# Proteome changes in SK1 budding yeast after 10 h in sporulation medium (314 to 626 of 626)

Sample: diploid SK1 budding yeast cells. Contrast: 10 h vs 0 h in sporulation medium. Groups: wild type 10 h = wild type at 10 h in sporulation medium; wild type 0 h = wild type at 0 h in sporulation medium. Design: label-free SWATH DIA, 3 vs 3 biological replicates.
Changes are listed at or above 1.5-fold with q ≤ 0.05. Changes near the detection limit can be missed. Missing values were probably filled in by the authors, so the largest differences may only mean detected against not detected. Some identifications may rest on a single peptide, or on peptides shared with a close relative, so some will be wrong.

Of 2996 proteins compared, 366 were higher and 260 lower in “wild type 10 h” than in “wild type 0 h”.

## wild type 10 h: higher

| Gene | Description | Fold change | Same direction in |
| --- | --- | --- | --- |
| BPT1 | Bile pigment transporter 1 | 2-fold | 3/3 |
| ATG42 | Vacuolar serine-type carboxypeptidase ATG42 | 2-fold | 3/3 |
| PRE1 | Proteasome subunit beta type-4 | 2-fold | 3/3 |
| PSP1 | Protein PSP1 | 2-fold | 3/3 |
| c("YAL054C |  | 2-fold | 3/3 |
| OXP1 | 5-oxoprolinase | 1.9-fold | 3/3 |
| ATG4 | Cysteine protease ATG4 | 1.9-fold | 3/3 |
| STO1 | Nuclear cap-binding protein complex subunit 1 | 1.9-fold | 3/3 |
| CBC2 | Nuclear cap-binding protein subunit 2 | 1.9-fold | 3/3 |
| NHP6B | Non-histone chromosomal protein 6B | 1.9-fold | 3/3 |
| c("YFR037C |  | 1.9-fold | 3/3 |
| VNX1 | Low affinity vacuolar monovalent cation/H(+) antiporter | 1.9-fold | 3/3 |
| ADP1 | Probable ATP-dependent permease | 1.9-fold | 3/3 |
| YNL115C | Uncharacterized vacuolar membrane protein YNL115C | 1.9-fold | 3/3 |
| YKR005C | Uncharacterized protein YKR005C | 1.9-fold | 3/3 |
| RFA1 | Replication factor A protein 1 | 1.9-fold | 3/3 |
| MXR1 | Peptide methionine sulfoxide reductase | 1.9-fold | 3/3 |
| HTA1 | Histone H2A.1 | 1.9-fold | 3/3 |
| IRC18 | Outer spore wall protein 6 | 1.9-fold | 3/3 |
| VTI1 | t-SNARE VTI1 | 1.9-fold | 3/3 |
| YVC1 | Calcium channel YVC1 | 1.9-fold | 3/3 |
| LOH1 | Outer spore wall protein 4 | 1.9-fold | 3/3 |
| TVP18 | Golgi apparatus membrane protein TVP18 | 1.9-fold | 3/3 |
| YDR415C | Probable aminopeptidase YDR415C | 1.9-fold | 3/3 |
| RIM4 | Meiotic activator RIM4 | 1.9-fold | 3/3 |
| SSE2 | Heat shock protein homolog SSE2 | 1.9-fold | 3/3 |
| CDC37 | Hsp90 co-chaperone Cdc37 | 1.9-fold | 3/3 |
| YGR130C | Uncharacterized protein YGR130C | 1.9-fold | 3/3 |
| DIF1 | Damage-regulated import facilitator 1 | 1.9-fold | 3/3 |
| AAC1 | ADP,ATP carrier protein 1 | 1.9-fold | 3/3 |
| GAS2 | 1,3-beta-glucanosyltransferase GAS2 | 1.9-fold | 3/3 |
| RPN13 | 26S proteasome regulatory subunit RPN13 | 1.9-fold | 3/3 |
| YNL195C | Uncharacterized protein YNL195C | 1.9-fold | 3/3 |
| QRI1 | UDP-N-acetylglucosamine pyrophosphorylase | 1.9-fold | 3/3 |
| c("YML085C |  | 1.9-fold | 3/3 |
| PIL1 | Sphingolipid long chain base-responsive protein PIL1 | 1.9-fold | 3/3 |
| GCV2 | Glycine dehydrogenase (decarboxylating), mitochondrial | 1.9-fold | 3/3 |
| HSP42 | Heat shock protein 42 | 1.9-fold | 3/3 |
| RPT5 | 26S proteasome regulatory subunit 6A | 1.8-fold | 3/3 |
| RAF1 | Trans-acting factor D | 1.8-fold | 3/3 |
| YER079W | Uncharacterized protein YER079W | 1.8-fold | 3/3 |
| UBC1 | Ubiquitin-conjugating enzyme E2 1 | 1.8-fold | 3/3 |
| YFR018C | Uncharacterized protein YFR018C | 1.8-fold | 3/3 |
| BMH2 | Protein BMH2 | 1.8-fold | 3/3 |
| MHO1 | MEMO1 family protein MHO1 | 1.8-fold | 3/3 |
| c("YDR171W |  | 1.8-fold | 3/3 |
| PEP4 | Saccharopepsin | 1.8-fold | 3/3 |
| c("YHR099W |  | 1.8-fold | 3/3 |
| LIH1 | Putative lipase LIH1 | 1.8-fold | 3/3 |
| RAS2 | Ras-like protein 2 | 1.8-fold | 3/3 |
| PBP2 | PAB1-binding protein 2 | 1.8-fold | 3/3 |
| MRK1 | Serine/threonine-protein kinase MRK1 | 1.8-fold | 3/3 |
| ARO3 | Phospho-2-dehydro-3-deoxyheptonate aldolase, phenylalanine-inhibited | 1.8-fold | 3/3 |
| PEA2 | Protein PEA2 | 1.8-fold | 3/3 |
| APE4 | Aspartyl aminopeptidase 4 | 1.8-fold | 3/3 |
| NAS2 | Probable 26S proteasome regulatory subunit p27 | 1.8-fold | 3/3 |
| NHP6A | Non-histone chromosomal protein 6A | 1.8-fold | 3/3 |
| PRE6 | Proteasome subunit alpha type-4 | 1.8-fold | 3/3 |
| TGL1 | Sterol esterase TGL1 | 1.8-fold | 3/3 |
| WTM1 | Transcriptional modulator WTM1 | 1.8-fold | 3/3 |
| RAD51 | DNA repair protein RAD51 | 1.8-fold | 3/3 |
| SNF6 | Transcription regulatory protein SNF6 | 1.8-fold | 3/3 |
| HRR25 | Casein kinase I homolog HRR25 | 1.8-fold | 3/3 |
| STU2 | Protein STU2 | 1.8-fold | 3/3 |
| VAC8 | Vacuolar protein 8 | 1.8-fold | 3/3 |
| SAF1 | SCF-associated factor 1 | 1.8-fold | 3/3 |
| DMC1 | Meiotic recombination protein DMC1 | 1.8-fold | 3/3 |
| YMR090W | UPF0659 protein YMR090W | 1.8-fold | 3/3 |
| TUM1 | Thiosulfate sulfurtransferase TUM1 | 1.8-fold | 3/3 |
| YPL113C | Putative 2-hydroxyacid dehydrogenase YPL113C | 1.8-fold | 3/3 |
| YMR196W | Uncharacterized protein YMR196W | 1.8-fold | 3/3 |
| PRE10 | Probable proteasome subunit alpha type-7 | 1.8-fold | 3/3 |
| c("YHR047C |  | 1.8-fold | 3/3 |
| ARG7 | Arginine biosynthesis bifunctional protein ArgJ, mitochondrial | 1.8-fold | 3/3 |
| CNM67 | Chaotic nuclear migration protein 67 | 1.7-fold | 3/3 |
| PET10 | Protein PET10 | 1.7-fold | 3/3 |
| PES4 | Protein PES4 | 1.7-fold | 3/3 |
| GDH1 | NADP-specific glutamate dehydrogenase 1 | 1.7-fold | 3/3 |
| PDI1 | Protein disulfide-isomerase | 1.7-fold | 3/3 |
| DDI1 | DNA damage-inducible protein 1 | 1.7-fold | 3/3 |
| YPS1 | Aspartic proteinase 3 | 1.7-fold | 3/3 |
| YJL068C | S-formylglutathione hydrolase | 1.7-fold | 3/3 |
| UBX5 | UBX domain-containing protein 5 | 1.7-fold | 3/3 |
| GIP4 | GLC7-interacting protein 4 | 1.7-fold | 3/3 |
| CDA1 | Chitin deacetylase 1 | 1.7-fold | 3/3 |
| PRE8 | Proteasome subunit alpha type-2 | 1.7-fold | 3/3 |
| SPO73 | Sporulation-specific protein 73 | 1.7-fold | 3/3 |
| YGR127W | Uncharacterized protein YGR127W | 1.7-fold | 3/3 |
| ENA1 | Sodium/potassium exporting P-type ATPase 1 | 1.7-fold | 3/3 |
| SSU72 | RNA polymerase II subunit A C-terminal domain phosphatase SSU72 | 1.7-fold | 3/3 |
| PRE5 | Proteasome subunit alpha type-6 | 1.7-fold | 3/3 |
| HXT14 | Hexose transporter HXT14 | 1.7-fold | 3/3 |
| YBR085C-A | Uncharacterized protein YBR085C-A | 1.7-fold | 3/3 |
| NQM1 | Transaldolase NQM1 | 1.7-fold | 3/3 |
| ZEO1 | Protein ZEO1 | 1.7-fold | 3/3 |
| GAS3 | Probable 1,3-beta-glucanosyltransferase GAS3 | 1.7-fold | 3/3 |
| PRE9 | Proteasome subunit alpha type-3 | 1.7-fold | 3/3 |
| RPN5 | 26S proteasome regulatory subunit RPN5 | 1.7-fold | 3/3 |
| APE3 | Aminopeptidase Y | 1.7-fold | 3/3 |
| c("YPL125W |  | 1.7-fold | 3/3 |
| FBP26 | Fructose-2,6-bisphosphatase | 1.7-fold | 3/3 |
| LCB5 | Sphingoid long chain base kinase 5 | 1.7-fold | 3/3 |
| LSP1 | Sphingolipid long chain base-responsive protein LSP1 | 1.7-fold | 3/3 |
| PRE3 | Proteasome subunit beta type-1 | 1.7-fold | 3/3 |
| RIB5 | Riboflavin synthase | 1.7-fold | 3/3 |
| PRE4 | Proteasome subunit beta type-7 | 1.7-fold | 3/3 |
| IKS1 | Probable serine/threonine-protein kinase IKS1 | 1.7-fold | 3/3 |
| NAB3 | Nuclear polyadenylated RNA-binding protein 3 | 1.7-fold | 3/3 |
| c("YCR073W-A |  | 1.7-fold | 3/3 |
| YSP3 | Subtilisin-like protease 3 | 1.7-fold | 3/3 |
| FLC3 | Putative flavin carrier protein 3 | 1.7-fold | 3/3 |
| CDC16 | Anaphase-promoting complex subunit CDC16 | 1.7-fold | 3/3 |
| PFS1 | Prospore formation at selected spindle poles protein 1 | 1.7-fold | 3/3 |
| CRC1 | Mitochondrial carnitine carrier | 1.7-fold | 3/3 |
| PUP3 | Proteasome subunit beta type-3 | 1.7-fold | 3/3 |
| RPN11 | Ubiquitin carboxyl-terminal hydrolase RPN11 | 1.7-fold | 3/3 |
| RMR1 | Reduced meiotic recombination protein 1 | 1.7-fold | 3/3 |
| c("YCL040W |  | 1.7-fold | 3/3 |
| PRD1 | Saccharolysin | 1.7-fold | 3/3 |
| APE2 | Aminopeptidase 2, mitochondrial | 1.7-fold | 3/3 |
| ADY3 | Accumulates dyads protein 3 | 1.7-fold | 3/3 |
| RPT4 | 26S proteasome subunit RPT4 | 1.7-fold | 3/3 |
| SLK19 | Kinetochore protein SLK19 | 1.7-fold | 3/3 |
| MDY2 | Ubiquitin-like protein MDY2 | 1.7-fold | 3/3 |
| NDC1 | Nucleoporin NDC1 | 1.7-fold | 3/3 |
| ALD2 | Aldehyde dehydrogenase [NAD(P)+] 1 | 1.7-fold | 3/3 |
| ALG9 | Alpha-1,2-mannosyltransferase ALG9 | 1.6-fold | 3/3 |
| VTC2 | Vacuolar transporter chaperone complex subunit 2 | 1.6-fold | 3/3 |
| RHO1 | GTP-binding protein RHO1 | 1.6-fold | 3/3 |
| GDB1 | Glycogen debranching enzyme | 1.6-fold | 3/3 |
| NUP82 | Nucleoporin NUP82 | 1.6-fold | 3/3 |
| RPT1 | 26S proteasome regulatory subunit 7 homolog | 1.6-fold | 3/3 |
| APD1 | Actin patches distal protein 1 | 1.6-fold | 3/3 |
| KAR2 | Endoplasmic reticulum chaperone BiP | 1.6-fold | 3/3 |
| ECM14 | Inactive metallocarboxypeptidase ECM14 | 1.6-fold | 3/3 |
| GLE2 | mRNA export factor GLE2 | 1.6-fold | 3/3 |
| FRD1 | Fumarate reductase 1 | 1.6-fold | 3/3 |
| SCL1 | Proteasome subunit alpha type-1 | 1.6-fold | 3/3 |
| YPQ1 | Vacuolar lysine transporter YPQ1 | 1.6-fold | 3/3 |
| CAT2 | Carnitine O-acetyltransferase, mitochondrial | 1.6-fold | 3/3 |
| APE1 | Vacuolar aminopeptidase 1 | 1.6-fold | 3/3 |
| ABF1 | ARS-binding factor 1 | 1.6-fold | 3/3 |
| ECI1 | 3,2-trans-enoyl-CoA isomerase | 1.6-fold | 3/3 |
| MPC3 | Mitochondrial pyruvate carrier 3 | 1.6-fold | 3/3 |
| FUB1 | Silencing boundary-establishment protein FUB1 | 1.6-fold | 3/3 |
| UBC13 | Ubiquitin-conjugating enzyme E2 13 | 1.6-fold | 3/3 |
| DAP2 | Dipeptidyl aminopeptidase B | 1.6-fold | 3/3 |
| NAB2 | Nuclear polyadenylated RNA-binding protein NAB2 | 1.6-fold | 3/3 |
| PUP2 | Proteasome subunit alpha type-5 | 1.6-fold | 3/3 |
| FAA2 | Long-chain-fatty-acid--CoA ligase 2 | 1.6-fold | 3/3 |
| PRE7 | Proteasome subunit beta type-6 | 1.6-fold | 3/3 |
| c("YHR092C |  | 1.6-fold | 3/3 |
| PEX30 | Peroxisomal membrane protein PEX30 | 1.6-fold | 3/3 |
| UIP4 | ULP1-interacting protein 4 | 1.6-fold | 3/3 |
| RPN8 | 26S proteasome regulatory subunit RPN8 | 1.6-fold | 3/3 |
| SSO2 | Protein SSO2 | 1.6-fold | 3/3 |
| SEC14 | SEC14 cytosolic factor | 1.6-fold | 3/3 |
| TCB3 | Tricalbin-3 | 1.6-fold | 3/3 |
| PMI40 | Mannose-6-phosphate isomerase | 1.6-fold | 3/3 |
| SPS18 | Sporulation protein SPS18 | 1.6-fold | 3/3 |
| SOL2 | 6-phosphogluconolactonase-like protein 2 | 1.6-fold | 3/3 |
| YOL057W | Probable dipeptidyl peptidase 3 | 1.6-fold | 3/3 |
| HNT1 | Adenosine 5'-monophosphoramidase HNT1 | 1.6-fold | 3/3 |
| RPN12 | 26S proteasome regulatory subunit RPN12 | 1.6-fold | 3/3 |
| ACH1 | Acetyl-CoA hydrolase | 1.6-fold | 3/3 |
| VPS29 | Vacuolar protein sorting-associated protein 29 | 1.6-fold | 3/3 |
| ECM11 | Protein ECM11 | 1.6-fold | 3/3 |
| ARP4 | Actin-related protein 4 | 1.6-fold | 3/3 |
| ATG3 | Autophagy-related protein 3 | 1.6-fold | 3/3 |
| DBP1 | ATP-dependent RNA helicase DBP1 | 1.6-fold | 3/3 |
| CUE4 | CUE domain-containing protein CUE4 | 1.6-fold | 3/3 |
| ARG4 | Argininosuccinate lyase | 1.6-fold | 3/3 |
| SOK2 | Protein SOK2 | 1.6-fold | 3/3 |
| OTU1 | Ubiquitin thioesterase OTU1 | 1.6-fold | 3/3 |
| CDC28 | Cyclin-dependent kinase 1 | 1.6-fold | 3/3 |
| DDP1 | Diphosphoinositol polyphosphate phosphohydrolase DDP1 | 1.6-fold | 3/3 |
| MIP6 | RNA-binding protein MIP6 | 1.6-fold | 3/3 |
| RPT3 | 26S proteasome regulatory subunit 6B homolog | 1.5-fold | 3/3 |
| FRA1 | Putative Xaa-Pro aminopeptidase FRA1 | 1.5-fold | 3/3 |
| c("YDR099W |  | 1.5-fold | 3/3 |
| POL30 | Proliferating cell nuclear antigen | 1.5-fold | 3/3 |
| c("UNDEF_SK1_214-1260 |  | 1.5-fold | 3/3 |
| CAB3 | Coenzyme A biosynthesis protein 3 | 1.5-fold | 3/3 |
| GLC3 | 1,4-alpha-glucan-branching enzyme | 1.5-fold | 3/3 |
| EIS1 | Eisosome protein 1 | 1.5-fold | 3/3 |
| BCY1 | cAMP-dependent protein kinase regulatory subunit | 1.5-fold | 3/3 |
| ESS1 | Peptidyl-prolyl cis-trans isomerase ESS1 | 1.5-fold | 3/3 |
| NNT1 | Protein N-terminal and lysine N-methyltransferase EFM7 | 1.5-fold | 3/3 |
| c("YBL003C |  | 1.5-fold | 3/3 |
| c("YGR086C |  | 1.5-fold | 3/3 |
| YEH1 | Sterol esterase 1 | 1.5-fold | 3/3 |
| GAS5 | 1,3-beta-glucanosyltransferase GAS5 | 1.5-fold | 3/3 |
| SIS1 | Protein SIS1 | 1.5-fold | 3/3 |
| ATG15 | Putative lipase ATG15 | 1.5-fold | 3/3 |
| c("YFL004W |  | 1.5-fold | 3/3 |
| PST2 | Protoplast secreted protein 2 | 1.5-fold | 3/3 |
| VPS27 | Vacuolar protein sorting-associated protein 27 | 1.5-fold | 3/3 |
| c("YBR009C |  | 1.5-fold | 3/3 |
| c("YBL002W |  | 1.5-fold | 3/3 |
| FKS3 | 1,3-beta-glucan synthase component FKS3 | 1.5-fold | 3/3 |
| NEO1 | Phospholipid-transporting ATPase NEO1 | 1.5-fold | 3/3 |
| ALE1 | Lysophospholipid acyltransferase | 1.5-fold | 3/3 |
| YHR097C | Uncharacterized protein YHR097C | 1.5-fold | 3/3 |
| SPC29 | Spindle pole component 29 | 1.5-fold | 3/3 |
| DOT5 | Peroxiredoxin DOT5 | 1.5-fold | 3/3 |
| NPL4 | Nuclear protein localization protein 4 | 1.5-fold | 3/3 |
| SOD2 | Superoxide dismutase [Mn], mitochondrial | 1.5-fold | 3/3 |
| HPA2 | Histone acetyltransferase HPA2 | 1.5-fold | 3/3 |
| YAT1 | Putative mitochondrial carnitine O-acetyltransferase | 1.5-fold | 3/3 |

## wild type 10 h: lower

| Id | Protein name | Fold change | Same direction in |
| --- | --- | --- | --- |
| RPS13 | Small ribosomal subunit protein uS15 | 1.6-fold | 3/3 |
| MRPS9 | Small ribosomal subunit protein uS9m | 1.6-fold | 3/3 |
| MRPS16 | Small ribosomal subunit protein bS16m | 1.6-fold | 3/3 |
| RPS29B | Small ribosomal subunit protein uS14B | 1.6-fold | 3/3 |
| RPS29A | Small ribosomal subunit protein uS14A | 1.6-fold | 3/3 |
| MRPL19 | Large ribosomal subunit protein uL11m | 1.6-fold | 3/3 |
| RPL14B | Large ribosomal subunit protein eL14B | 1.6-fold | 3/3 |
| RPS3 | Small ribosomal subunit protein uS3 | 1.6-fold | 3/3 |
| MGR2 | Protein MGR2 | 1.6-fold | 3/3 |
| OM14 | Mitochondrial outer membrane protein OM14 | 1.6-fold | 3/3 |
| c("YER017C |  | 1.6-fold | 3/3 |
| c("YBL072C |  | 1.6-fold | 3/3 |
| MRPL6 | Large ribosomal subunit protein uL6m | 1.6-fold | 3/3 |
| c("YBR189W |  | 1.6-fold | 3/3 |
| SDH7 | Succinate dehydrogenase assembly factor 3, mitochondrial | 1.6-fold | 3/3 |
| c("YBR191W |  | 1.6-fold | 3/3 |
| RPL8B | Large ribosomal subunit protein eL8B | 1.6-fold | 3/3 |
| RPL33B | Large ribosomal subunit protein eL33B | 1.6-fold | 3/3 |
| SML1 | Ribonucleotide reductase inhibitor protein SML1 | 1.6-fold | 3/3 |
| MNP1 | Large ribosomal subunit protein bL12m | 1.6-fold | 3/3 |
| COX4 | Cytochrome c oxidase subunit 4, mitochondrial | 1.6-fold | 3/3 |
| MIX14 | Mitochondrial intermembrane space cysteine motif-containing protein MIX14 | 1.6-fold | 3/3 |
| MAS2 | Mitochondrial-processing peptidase subunit alpha | 1.6-fold | 3/3 |
| c("YBR031W |  | 1.6-fold | 3/3 |
| MSS51 | Protein MSS51, mitochondrial | 1.6-fold | 3/3 |
| c("YBR181C |  | 1.6-fold | 3/3 |
| PRS4 | Ribose-phosphate pyrophosphokinase 4 | 1.6-fold | 3/3 |
| c("YLR441C |  | 1.6-fold | 3/3 |
| c("YNL301C |  | 1.6-fold | 3/3 |
| PAM17 | Presequence translocated-associated motor subunit PAM17, mitochondrial | 1.6-fold | 3/3 |
| SFC1 | Succinate/fumarate mitochondrial transporter | 1.6-fold | 3/3 |
| IDP1 | Isocitrate dehydrogenase [NADP], mitochondrial | 1.6-fold | 3/3 |
| c("YBR048W |  | 1.6-fold | 3/3 |
| RRF1 | Ribosome-recycling factor, mitochondrial | 1.6-fold | 3/3 |
| RPS9B | Small ribosomal subunit protein uS4B | 1.6-fold | 3/3 |
| CHS6 | Chitin biosynthesis protein CHS6 | 1.6-fold | 3/3 |
| c("YHR203C |  | 1.6-fold | 3/3 |
| NDE1 | External NADH-ubiquinone oxidoreductase 1, mitochondrial | 1.6-fold | 3/3 |
| YNL108C | Uncharacterized protein YNL108C | 1.6-fold | 3/3 |
| MRPS17 | Small ribosomal subunit protein uS17m | 1.6-fold | 3/3 |
| MRP49 | Large ribosomal subunit protein mL61 | 1.6-fold | 3/3 |
| MTO1 | Mitochondrial translation optimization protein 1 | 1.6-fold | 3/3 |
| c("YHL001W |  | 1.6-fold | 3/3 |
| RPL36B | Large ribosomal subunit protein eL36B | 1.6-fold | 3/3 |
| PET9 | ADP,ATP carrier protein 2 | 1.6-fold | 3/3 |
| RPL13B | Large ribosomal subunit protein eL13B | 1.6-fold | 3/3 |
| ICL1 | Isocitrate lyase | 1.6-fold | 3/3 |
| RPL37B | Large ribosomal subunit protein eL37B | 1.6-fold | 3/3 |
| INM1 | Inositol monophosphatase 1 | 1.6-fold | 3/3 |
| MSD1 | Aspartate--tRNA ligase, mitochondrial | 1.6-fold | 3/3 |
| ISU1 | Iron sulfur cluster assembly protein 1, mitochondrial | 1.6-fold | 3/3 |
| RPS1A | Small ribosomal subunit protein eS1A | 1.6-fold | 3/3 |
| RSM27 | Small ribosomal subunit protein mS33 | 1.6-fold | 3/3 |
| TOM7 | Mitochondrial import receptor subunit TOM7 | 1.5-fold | 3/3 |
| RPL17B | Large ribosomal subunit protein uL22B | 1.5-fold | 3/3 |
| ROK1 | ATP-dependent RNA helicase ROK1 | 1.5-fold | 3/3 |
| c("YDR447C |  | 1.5-fold | 3/3 |
| CYM1 | Presequence protease, mitochondrial | 1.5-fold | 3/3 |
| c("YER131W |  | 1.5-fold | 3/3 |
| RPL6A | Large ribosomal subunit protein eL6A | 1.5-fold | 3/3 |
| TEF4 | Elongation factor 1-gamma 2 | 1.5-fold | 3/3 |
| TIM11 | ATP synthase subunit e, mitochondrial | 1.5-fold | 3/3 |
| c("YLR448W |  | 1.5-fold | 3/3 |
| CMC1 | COX assembly mitochondrial protein | 1.5-fold | 3/3 |
| COX20 | Cytochrome c oxidase assembly protein COX20, mitochondrial | 1.5-fold | 3/3 |
| YDR061W | Uncharacterized ABC transporter ATP-binding protein YDR061W | 1.5-fold | 3/3 |
| AAC3 | ADP,ATP carrier protein 3 | 1.5-fold | 3/3 |
| RPL29 | Large ribosomal subunit protein eL29 | 1.5-fold | 3/3 |
| TUL1 | Transmembrane E3 ubiquitin-protein ligase 1 | 1.5-fold | 3/3 |
| MIC60 | MICOS complex subunit MIC60 | 1.5-fold | 3/3 |
| RPL9B | Large ribosomal subunit protein uL6B | 1.5-fold | 3/3 |
| MGE1 | GrpE protein homolog, mitochondrial | 1.5-fold | 3/3 |
| CDS1 | Phosphatidate cytidylyltransferase | 1.5-fold | 3/3 |
| CCS1 | Superoxide dismutase 1 copper chaperone | 1.5-fold | 3/3 |
| HSP33 | Probable glutathione-independent glyoxalase HSP33 | 1.5-fold | 3/3 |
| RPL21A | Large ribosomal subunit protein eL21A | 1.5-fold | 3/3 |
| HSP60 | Heat shock protein 60, mitochondrial | 1.5-fold | 3/3 |
| AIM24 | Altered inheritance of mitochondria protein 24, mitochondrial | 1.5-fold | 3/3 |
| CYC1 | Cytochrome c isoform 1 | 1.5-fold | 3/3 |
| NOP56 | Nucleolar protein 56 | 1.5-fold | 3/3 |
| MRPL13 | Large ribosomal subunit protein mL50 | 1.5-fold | 3/3 |
| RPL6B | Large ribosomal subunit protein eL6B | 1.5-fold | 3/3 |
| c("YIL148W |  | 1.5-fold | 3/3 |
| RPL3 | Large ribosomal subunit protein uL3 | 1.5-fold | 3/3 |
| MRPS8 | Small ribosomal subunit protein uS8m | 1.5-fold | 3/3 |
| LEU9 | 2-isopropylmalate synthase 2, mitochondrial | 1.5-fold | 3/3 |
| c("YLR029C |  | 1.5-fold | 3/3 |
| YME1 | Mitochondrial inner membrane i-AAA protease supercomplex subunit YME1 | 1.5-fold | 3/3 |
| c("YBR079C |  | 1.5-fold | 3/3 |
| AGX1 | Alanine--glyoxylate aminotransferase 1 | 1.5-fold | 3/3 |
| c("YER073W |  | 1.5-fold | 3/3 |
| MMF1 | Protein MMF1, mitochondrial | 1.5-fold | 3/3 |
| RPL39 | Large ribosomal subunit protein eL39 | 1.5-fold | 3/3 |
| TOM22 | Mitochondrial import receptor subunit TOM22 | 1.5-fold | 3/3 |
| c("YIL133C |  | 1.5-fold | 3/3 |
| STM1 | Suppressor protein STM1 | 1.5-fold | 3/3 |
| DUS3 | tRNA-dihydrouridine(47) synthase [NAD(P)(+)] | 1.5-fold | 3/3 |
| TIM44 | Mitochondrial import inner membrane translocase subunit TIM44 | 1.5-fold | 3/3 |
| COX15 | Heme A synthase COX15 | 1.5-fold | 3/3 |
| RPL7B | Large ribosomal subunit protein uL30B | 1.5-fold | 3/3 |
| c("YDR450W |  | 1.5-fold | 3/3 |
| KES1 | Oxysterol-binding protein homolog 4 | 1.5-fold | 3/3 |
| c("YDL061C |  | 1.5-fold | 3/3 |
| MHR1 | Large ribosomal subunit protein mL67 | 1.5-fold | 3/3 |